Femoral vein proteome of elderly versus young adult female rhesus macaques

Whole femoral vein was dissected from female rhesus macaques of different ages as part of a survey of aging across many tissues. Vein wall from elderly animals (23 to 27 years) is compared with that from young adults (7 to 8 years). Proteins were quantified label-free by data-independent acquisition.

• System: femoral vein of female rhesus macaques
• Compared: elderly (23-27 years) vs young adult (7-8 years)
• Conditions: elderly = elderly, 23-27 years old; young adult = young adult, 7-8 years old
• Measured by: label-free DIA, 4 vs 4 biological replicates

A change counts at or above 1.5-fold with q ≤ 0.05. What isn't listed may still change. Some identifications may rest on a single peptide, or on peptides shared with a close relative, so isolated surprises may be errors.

Of 3531 proteins tested, 1 was higher and none lower in “elderly” than in “young adult”.

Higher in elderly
APCS (Pentraxin family member): 5.1x, q=0.01.

The one protein found higher in elderly animals is serum amyloid P component (APCS), a pentraxin made by the liver that binds to elastic fibres and amyloid deposits in the vessel wall. It is known to accumulate in connective tissue with age. It is also a plasma protein, so some of it may come from blood left in the vessel.